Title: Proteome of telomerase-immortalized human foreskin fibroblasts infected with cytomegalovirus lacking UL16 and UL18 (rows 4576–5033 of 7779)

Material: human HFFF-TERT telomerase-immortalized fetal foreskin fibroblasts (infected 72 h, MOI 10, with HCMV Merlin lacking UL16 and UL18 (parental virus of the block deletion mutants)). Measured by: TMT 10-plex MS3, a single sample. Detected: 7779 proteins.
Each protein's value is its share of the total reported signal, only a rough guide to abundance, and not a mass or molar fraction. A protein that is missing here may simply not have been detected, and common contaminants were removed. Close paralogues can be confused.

MED22 [Q15528]: 41 ppm; SECISBP2L [Q93073]: 41 ppm; SYNC [Q9H7C4]: 41 ppm; RNF34 [Q969K3]: 41 ppm; ABAT [P80404]: 41 ppm; PPP2R5C [Q13362]: 41 ppm; SP4 [Q02446]: 41 ppm; URGCP [Q8TCY9]: 41 ppm; HFE [Q30201]: 41 ppm; KIF1C [O43896]: 41 ppm; YES1 [P07947]: 41 ppm; COL4A1 [P02462]: 41 ppm; SH3BP4 [Q9P0V3]: 41 ppm; MGST1 [P10620]: 41 ppm; GRK2 [P25098]: 41 ppm.
OSBPL2 [Q9H1P3]: 41 ppm; DDA1 [Q9BW61]: 41 ppm; CEBPB [P17676]: 41 ppm; SESN2 [P58004]: 41 ppm; DDHD1 [Q8NEL9]: 41 ppm; CLK1 [P49759]: 40 ppm; PTGS2 [P35354]: 40 ppm; BMP1 [P13497]: 40 ppm; MACROD1 [Q9BQ69]: 40 ppm; CFAP20 [Q9Y6A4]: 40 ppm; MCAT [Q8IVS2]: 40 ppm; MTCL1 [Q9Y4B5]: 40 ppm; SAMD1 [Q6SPF0]: 40 ppm; CASP1 [P29466]: 40 ppm; ANKRD26 [Q9UPS8]: 40 ppm.
BRD1 [O95696]: 40 ppm; ARSA [P15289]: 40 ppm; FTSJ1 [Q9UET6]: 40 ppm; NDUFA4 [O00483]: 40 ppm; POLR3D [P05423]: 40 ppm; RAP1B [P61224]: 40 ppm; ANAPC10 [Q9UM13]: 40 ppm; C4B [P0C0L5]: 40 ppm; SETD1A [O15047]: 40 ppm; NDUFAF7 [Q7L592]: 40 ppm; SLC12A5 [Q9H2X9]: 40 ppm; KMT2D [O14686]: 40 ppm; ZCCHC17 [Q9NP64]: 40 ppm; ABL1 [P00519]: 40 ppm; CRYBG1 [Q9Y4K1]: 40 ppm.
SEMA3B [Q13214]: 40 ppm; UBE2E2 [Q96LR5]: 40 ppm; DPH2 [Q9BQC3]: 40 ppm; CHML [P26374]: 40 ppm; NEDD4 [P46934]: 40 ppm; BCL7B [Q9BQE9]: 40 ppm; FAM76B [Q5HYJ3]: 40 ppm; RUFY3 [Q7L099]: 40 ppm; DIPK2A [Q8NDZ4]: 40 ppm; POLR2M [P0CAP2]: 40 ppm; MTMR12 [Q9C0I1]: 40 ppm; NTM [Q9P121]: 40 ppm; ISYNA1 [Q9NPH2]: 40 ppm; GON4L [Q3T8J9]: 40 ppm; GTF2H3 [Q13889]: 40 ppm.
NR2C2 [P49116]: 40 ppm; TDP1 [Q9NUW8]: 40 ppm; THNSL1 [Q8IYQ7]: 40 ppm; METTL2A [Q96IZ6]: 40 ppm; PLD3 [Q8IV08]: 40 ppm; SEPTIN6 [Q14141]: 40 ppm; SOWAHC [Q53LP3]: 40 ppm; SHANK2 [Q9UPX8]: 40 ppm; SSH1 [Q8WYL5]: 40 ppm; SS18 [Q15532]: 40 ppm; RCC1L [Q96I51]: 40 ppm; RNASET2 [O00584]: 40 ppm; EMC10 [Q5UCC4]: 40 ppm; MYD88 [Q99836]: 40 ppm; FKBP14 [Q9NWM8]: 40 ppm.
MINDY3 [Q9H8M7]: 40 ppm; UBP1 [Q9NZI7]: 40 ppm; BCL9L [Q86UU0]: 39 ppm; PHLPP1 [O60346]: 39 ppm; NOL10 [Q9BSC4]: 39 ppm; C8orf33 [Q9H7E9]: 39 ppm; TMLHE [Q9NVH6]: 39 ppm; SP3 [Q02447]: 39 ppm; NHLRC3 [Q5JS37]: 39 ppm; RBFOX2 [O43251]: 39 ppm; GOLT1B [Q9Y3E0]: 39 ppm; SLC30A1 [Q9Y6M5]: 39 ppm; HACD1 [B0YJ81]: 39 ppm; US8 [F5HB52] from Human cytomegalovirus: 39 ppm; DGKH [Q86XP1]: 39 ppm.
YIPF3 [Q9GZM5]: 39 ppm; CHAF1A [Q13111]: 39 ppm; KLHDC4 [Q8TBB5]: 39 ppm; MET [P08581]: 39 ppm; HDAC5 [Q9UQL6]: 39 ppm; ABCB1 [P08183]: 39 ppm; NDUFA11 [Q86Y39]: 39 ppm; DHRS11 [Q6UWP2]: 39 ppm; GSTM4 [Q03013]: 39 ppm; SUMF1 [Q8NBK3]: 39 ppm; UBE2F [Q969M7]: 39 ppm; ZC3H12A [Q5D1E8]: 39 ppm; ACYP1 [P07311]: 39 ppm; RPF2 [Q9H7B2]: 39 ppm; HARS2 [P49590]: 39 ppm.
DDHD2 [O94830]: 39 ppm; RABGAP1L [Q5R372]: 39 ppm; DHCR24 [Q15392]: 39 ppm; ERICH5 [Q6P6B1]: 39 ppm; MEF2D [Q14814]: 39 ppm; VAMP2 [P63027]: 39 ppm; NARS2 [Q96I59]: 39 ppm; CFAP36 [Q96G28]: 39 ppm; SDCBP [O00560]: 39 ppm; GATC [O43716]: 39 ppm; LSM12 [Q3MHD2]: 39 ppm; TP53I11 [O14683]: 39 ppm; MICAL3 [Q7RTP6]: 39 ppm; SIKE1 [Q9BRV8]: 39 ppm; SMYD2 [Q9NRG4]: 39 ppm.
CCN2 [P29279]: 39 ppm; SLC44A2 [Q8IWA5]: 39 ppm; GOLPH3 [Q9H4A6]: 39 ppm; MTHFS [P49914]: 39 ppm; ATF3 [P18847]: 39 ppm; MRPL23 [Q16540]: 39 ppm; ALKBH5 [Q6P6C2]: 39 ppm; TENT4B [Q8NDF8]: 39 ppm; CGGBP1 [Q9UFW8]: 39 ppm; COL5A2 [P05997]: 39 ppm; EMC4 [Q5J8M3]: 39 ppm; IFT81 [Q8WYA0]: 38 ppm; HDHD2 [Q9H0R4]: 38 ppm; MAPT [P10636]: 38 ppm; GALNT4 [Q8N4A0]: 38 ppm.
AKAP10 [O43572]: 38 ppm; BTD [P43251]: 38 ppm; HPS5 [Q9UPZ3]: 38 ppm; PDK1 [Q15118]: 38 ppm; MED27 [Q6P2C8]: 38 ppm; NUSAP1 [Q9BXS6]: 38 ppm; ACAP3 [Q96P50]: 38 ppm; CST3 [P01034]: 38 ppm; POLD3 [Q15054]: 38 ppm; CUL9 [Q8IWT3]: 38 ppm; TPPP3 [Q9BW30]: 38 ppm; MRI1 [Q9BV20]: 38 ppm; KCTD12 [Q96CX2]: 38 ppm; SQLE [Q14534]: 38 ppm; HSPBAP1 [Q96EW2]: 38 ppm.
AAGAB [Q6PD74]: 38 ppm; ATP5MF [P56134]: 38 ppm; RHOT1 [Q8IXI2]: 38 ppm; MED6 [O75586]: 38 ppm; TPRN [Q4KMQ1]: 38 ppm; FBXO2 [Q9UK22]: 38 ppm; UL33 [Q6SW98] from Human cytomegalovirus: 38 ppm; CNOT11 [Q9UKZ1]: 38 ppm; MZT2B [Q6NZ67]: 38 ppm; ARHGAP45 [Q92619]: 38 ppm; APBA1 [Q02410]: 38 ppm; EEF2K [O00418]: 38 ppm; PCIF1 [Q9H4Z3]: 38 ppm; SF3B5 [Q9BWJ5]: 38 ppm; SNU13 [P55769]: 38 ppm.
SNRNP27 [Q8WVK2]: 38 ppm; WDFY2 [Q96P53]: 38 ppm; CDS2 [O95674]: 38 ppm; KIF4A [O95239]: 38 ppm; PISD [Q9UG56]: 38 ppm; HAUS4 [Q9H6D7]: 38 ppm; CENPV [Q7Z7K6]: 38 ppm; ATXN3 [P54252]: 38 ppm; COPZ1 [P61923]: 38 ppm; FZR1 [Q9UM11]: 38 ppm; TBXAS1 [P24557]: 38 ppm; SNAPIN [O95295]: 38 ppm; NKAP [Q8N5F7]: 38 ppm; EGLN1 [Q9GZT9]: 38 ppm; EHMT2 [Q96KQ7]: 38 ppm.
ATP9B [O43861]: 38 ppm; TMED3 [Q9Y3Q3]: 38 ppm; SCYL3 [Q8IZE3]: 38 ppm; YPEL5 [P62699]: 38 ppm; UIMC1 [Q96RL1]: 38 ppm; THOC6 [Q86W42]: 38 ppm; MGME1 [Q9BQP7]: 38 ppm; SLX9 [Q9NSI2]: 38 ppm; STC2 [O76061]: 38 ppm; SH3BP2 [P78314]: 38 ppm; NRBF2 [Q96F24]: 38 ppm; PLD1 [Q13393]: 38 ppm; LAMA2 [P24043]: 38 ppm; DTX3L [Q8TDB6]: 38 ppm; ELL [P55199]: 38 ppm.
BRK1 [Q8WUW1]: 37 ppm; DPYSL4 [O14531]: 37 ppm; TRIM5 [Q9C035]: 37 ppm; JCAD [Q9P266]: 37 ppm; SAMD4A [Q9UPU9]: 37 ppm; MRRF [Q96E11]: 37 ppm; LGALS8 [O00214]: 37 ppm; ITPKB [P27987]: 37 ppm; WLS [Q5T9L3]: 37 ppm; TRAPPC10 [P48553]: 37 ppm; POLE [Q07864]: 37 ppm; GALNT10 [Q86SR1]: 37 ppm; PIAS2 [O75928]: 37 ppm; TP53RK [Q96S44]: 37 ppm; SMIM12 [Q96EX1]: 37 ppm.
PDLIM2 [Q96JY6]: 37 ppm; DHPS [P49366]: 37 ppm; TMEM126A [Q9H061]: 37 ppm; HLA-E [P13747]: 37 ppm; OVCA2 [Q8WZ82]: 37 ppm; FHIT [P49789]: 37 ppm; C3 [P01024]: 37 ppm; MTMR14 [Q8NCE2]: 37 ppm; CLGN [O14967]: 37 ppm; CASP4 [P49662]: 37 ppm; DDR2 [Q16832]: 37 ppm; MTERF4 [Q7Z6M4]: 37 ppm; RAB3A [P20336]: 37 ppm; PIK3CA [P42336]: 37 ppm; TOMM20 [Q15388]: 37 ppm.
TMEM115 [Q12893]: 37 ppm; H1-4 [P10412]: 37 ppm; GINM1 [Q9NU53]: 37 ppm; AURKA [O14965]: 37 ppm; TTK [P33981]: 37 ppm; CDH11 [P55287]: 37 ppm; RPP38 [P78345]: 37 ppm; C2CD2 [Q9Y426]: 37 ppm; UBAC2 [Q8NBM4]: 37 ppm; SNX17 [Q15036]: 37 ppm; QRICH1 [Q2TAL8]: 37 ppm; RNASEH2B [Q5TBB1]: 37 ppm; ANP32E [Q9BTT0]: 37 ppm; LRCH4 [O75427]: 37 ppm; NLE1 [Q9NVX2]: 37 ppm.
ATPAF1 [Q5TC12]: 37 ppm; TMED4 [Q7Z7H5]: 37 ppm; TOP3A [Q13472]: 37 ppm; ITPR2 [Q14571]: 37 ppm; POLB [P06746]: 37 ppm; ARMC1 [Q9NVT9]: 37 ppm; EPB41L5 [Q9HCM4]: 37 ppm; MGAT4B [Q9UQ53]: 37 ppm; BORCS6 [Q96GS4]: 37 ppm; TXNDC11 [Q6PKC3]: 37 ppm; HGH1 [Q9BTY7]: 37 ppm; POU2F1 [P14859]: 37 ppm; PDCD6 [O75340]: 37 ppm; THTPA [Q9BU02]: 37 ppm; TMEM230 [Q96A57]: 37 ppm.
C1orf50 [Q9BV19]: 37 ppm; THG1L [Q9NWX6]: 37 ppm; SLC39A10 [Q9ULF5]: 37 ppm; CEP128 [Q6ZU80]: 37 ppm; ZFAND2B [Q8WV99]: 37 ppm; CHD5 [Q8TDI0]: 37 ppm; QSOX1 [O00391]: 36 ppm; RPP30 [P78346]: 36 ppm; ITPK1 [Q13572]: 36 ppm; AVL9 [Q8NBF6]: 36 ppm; KIAA0319L [Q8IZA0]: 36 ppm; GALNT5 [Q7Z7M9]: 36 ppm; RXRB [P28702]: 36 ppm; CBX8 [Q9HC52]: 36 ppm; CORO2A [Q92828]: 36 ppm.
FIS1 [Q9Y3D6]: 36 ppm; SMG6 [Q86US8]: 36 ppm; LAMA1 [P25391]: 36 ppm; ARID2 [Q68CP9]: 36 ppm; ZEB2 [O60315]: 36 ppm; MTRR [Q9UBK8]: 36 ppm; CAMLG [P49069]: 36 ppm; IRS1 [P35568]: 36 ppm; FAHD2A [Q96GK7]: 36 ppm; FGFR1OP2 [Q9NVK5]: 36 ppm; GTSE1 [Q9NYZ3]: 36 ppm; RAB3IP [Q96QF0]: 36 ppm; LYN [P07948]: 36 ppm; GAS6 [Q14393]: 36 ppm; MRTFA [Q969V6]: 36 ppm.
TOM1L1 [O75674]: 36 ppm; NUBPL [Q8TB37]: 36 ppm; TIMP2 [P16035]: 36 ppm; TAPBP [O15533]: 36 ppm; VPS37C [A5D8V6]: 36 ppm; MAEA [Q7L5Y9]: 36 ppm; VGLL4 [Q14135]: 36 ppm; SLC14A1 [Q13336]: 36 ppm; SMG5 [Q9UPR3]: 36 ppm; CWC25 [Q9NXE8]: 36 ppm; SH3BP5L [Q7L8J4]: 36 ppm; CYB5B [O43169]: 36 ppm; MAN1A2 [O60476]: 36 ppm; SRSF8 [Q9BRL6]: 36 ppm; PRPF38A [Q8NAV1]: 36 ppm.
UNC119 [Q13432]: 36 ppm; FAM120C [Q9NX05]: 36 ppm; MTA3 [Q9BTC8]: 36 ppm; NXT2 [Q9NPJ8]: 36 ppm; GLIPR2 [Q9H4G4]: 36 ppm; CCNYL1 [Q8N7R7]: 36 ppm; ZMIZ1 [Q9ULJ6]: 36 ppm; PTDSS2 [Q9BVG9]: 36 ppm; ITFG1 [Q8TB96]: 36 ppm; CPZ [Q66K79]: 36 ppm; HELZ2 [Q9BYK8]: 36 ppm; GGT1 [P19440]: 36 ppm; PARVB [Q9HBI1]: 36 ppm; ANKRD40 [Q6AI12]: 36 ppm; YJU2 [Q9BW85]: 36 ppm.
CLNS1A [P54105]: 36 ppm; R3HDM4 [Q96D70]: 36 ppm; TSSC4 [Q9Y5U2]: 35 ppm; CLP1 [Q92989]: 35 ppm; COMMD2 [Q86X83]: 35 ppm; MLF2 [Q15773]: 35 ppm; UBE2R2 [Q712K3]: 35 ppm; BCKDHB [P21953]: 35 ppm; FAR1 [Q8WVX9]: 35 ppm; BAG5 [Q9UL15]: 35 ppm; TUSC3 [Q13454]: 35 ppm; ARL6IP4 [Q66PJ3]: 35 ppm; MRPL14 [Q6P1L8]: 35 ppm; WDR19 [Q8NEZ3]: 35 ppm; EXOSC2 [Q13868]: 35 ppm.
RUFY2 [Q8WXA3]: 35 ppm; IGFBP6 [P24592]: 35 ppm; LAMA3 [Q16787]: 35 ppm; MOB2 [Q70IA6]: 35 ppm; ARHGEF28 [Q8N1W1]: 35 ppm; DCTPP1 [Q9H773]: 35 ppm; CHCHD2 [Q9Y6H1]: 35 ppm; CD47 [Q08722]: 35 ppm; PTRHD1 [Q6GMV3]: 35 ppm; LANCL2 [Q9NS86]: 35 ppm; CDYL [Q9Y232]: 35 ppm; CNNM3 [Q8NE01]: 35 ppm; NFU1 [Q9UMS0]: 35 ppm; RP2 [O75695]: 35 ppm; PRKACB [P22694]: 35 ppm.
P4HTM [Q9NXG6]: 35 ppm; COQ3 [Q9NZJ6]: 35 ppm; GDPD1 [Q8N9F7]: 35 ppm; SMAD4 [Q13485]: 35 ppm; DAB2IP [Q5VWQ8]: 35 ppm; FDX1 [P10109]: 35 ppm; COMMD7 [Q86VX2]: 35 ppm; HPS3 [Q969F9]: 35 ppm; HAUS1 [Q96CS2]: 35 ppm; ITCH [Q96J02]: 35 ppm; RBM45 [Q8IUH3]: 35 ppm; PEX5 [P50542]: 35 ppm; OASL [Q15646]: 35 ppm; PRDM2 [Q13029]: 35 ppm; TAF9 [Q16594]: 35 ppm.
NIPSNAP3A [Q9UFN0]: 35 ppm; CEP55 [Q53EZ4]: 35 ppm; RPIA [P49247]: 35 ppm; DPH6 [Q7L8W6]: 35 ppm; ABHD11 [Q8NFV4]: 35 ppm; RAB22A [Q9UL26]: 35 ppm; IFI35 [P80217]: 35 ppm; CSNK1G3 [Q9Y6M4]: 35 ppm; GCSH [P23434]: 35 ppm; CIAO3 [Q9H6Q4]: 35 ppm; LAMTOR3 [Q9UHA4]: 35 ppm; DDX49 [Q9Y6V7]: 35 ppm; DCUN1D5 [Q9BTE7]: 35 ppm; C11orf98 [E9PRG8]: 35 ppm; SNX14 [Q9Y5W7]: 35 ppm.
NCAPG [Q9BPX3]: 35 ppm; ZNF48 [Q96MX3]: 35 ppm; MIER3 [Q7Z3K6]: 35 ppm; NUDT4 [Q9NZJ9]: 35 ppm; LMF2 [Q9BU23]: 35 ppm; MYL9 [P24844]: 35 ppm; ZFAND3 [Q9H8U3]: 35 ppm; ZNF687 [Q8N1G0]: 35 ppm; REEP3 [Q6NUK4]: 34 ppm; NAA40 [Q86UY6]: 34 ppm; LYRM4 [Q9HD34]: 34 ppm; MAPDA [Q6DHV7]: 34 ppm; OLAH [Q9NV23]: 34 ppm; ADD3 [Q9UEY8]: 34 ppm; CHTF18 [Q8WVB6]: 34 ppm.
SZT2 [Q5T011]: 34 ppm; POM121C [A8CG34]: 34 ppm; POP4 [O95707]: 34 ppm; DCP2 [Q8IU60]: 34 ppm; ISCA1 [Q9BUE6]: 34 ppm; NEBL [O76041]: 34 ppm; PIN4 [Q9Y237]: 34 ppm; CXXC1 [Q9P0U4]: 34 ppm; DMXL2 [Q8TDJ6]: 34 ppm; RSBN1L [Q6PCB5]: 34 ppm; NAGPA [Q9UK23]: 34 ppm; GNA11 [P29992]: 34 ppm; ADAM17 [P78536]: 34 ppm; TMEM192 [Q8IY95]: 34 ppm; ZBTB7A [O95365]: 34 ppm.
TXNL4B [Q9NX01]: 34 ppm; TANGO2 [Q6ICL3]: 34 ppm; NFATC4 [Q14934]: 34 ppm; COA4 [Q9NYJ1]: 34 ppm; PRMT9 [Q6P2P2]: 34 ppm; RPS19BP1 [Q86WX3]: 34 ppm; VEZT [Q9HBM0]: 34 ppm; KAT7 [O95251]: 34 ppm; GTF2H4 [Q92759]: 34 ppm; WNT5B [Q9H1J7]: 34 ppm; FBN2 [P35556]: 34 ppm; SMG7 [Q92540]: 34 ppm; PSMB8 [P28062]: 34 ppm; MYO10 [Q9HD67]: 34 ppm; SPG21 [Q9NZD8]: 34 ppm.
SIRT6 [Q8N6T7]: 34 ppm; NAPB [Q9H115]: 34 ppm; MAFF [Q9ULX9]: 34 ppm; NGRN [Q9NPE2]: 34 ppm; CAMSAP2 [Q08AD1]: 34 ppm; ARL1 [P40616]: 34 ppm; PPP1R12B [O60237]: 34 ppm; PAFAH1B2 [P68402]: 34 ppm; SPOUT1 [Q5T280]: 34 ppm; MTURN [Q8N3F0]: 34 ppm; CMSS1 [Q9BQ75]: 34 ppm; GID8 [Q9NWU2]: 34 ppm; LGALSL [Q3ZCW2]: 34 ppm; HNMT [P50135]: 34 ppm; C19orf47 [Q8N9M1]: 34 ppm.
VPS37B [Q9H9H4]: 34 ppm; MAP3K1 [Q13233]: 34 ppm; GABPB1 [Q06547]: 34 ppm; TMED1 [Q13445]: 34 ppm; ST6GAL1 [P15907]: 33 ppm; NPM3 [O75607]: 33 ppm; MDP1 [Q86V88]: 33 ppm; PHF23 [Q9BUL5]: 33 ppm; ULBP1 [Q9BZM6]: 33 ppm; MRPL49 [Q13405]: 33 ppm; ENTPD5 [O75356]: 33 ppm; YEATS4 [O95619]: 33 ppm; ATP6V1G1 [O75348]: 33 ppm; CCDC77 [Q9BR77]: 33 ppm; BRPF1 [P55201]: 33 ppm.
ZC3H12C [Q9C0D7]: 33 ppm; STX16 [O14662]: 33 ppm; CEP97 [Q8IW35]: 33 ppm; PTN [P21246]: 33 ppm; MTMR10 [Q9NXD2]: 33 ppm; PMVK [Q15126]: 33 ppm; LARP1B [Q659C4]: 33 ppm; PCGF2 [P35227]: 33 ppm.